## Danio rerio up-regulated during skeletal muscle growth 5 homolog (mouse) (USMG5)

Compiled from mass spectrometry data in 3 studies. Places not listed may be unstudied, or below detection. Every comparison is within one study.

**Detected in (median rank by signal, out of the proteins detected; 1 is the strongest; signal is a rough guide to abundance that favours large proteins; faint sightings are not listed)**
ventricle | rank 240 of 5000 (1 study)
atrium | rank 270 of 5300 (1 study)
embryo | rank 1400 of 7700 (1 study)
larva | rank 1400 of 6000 (1 study)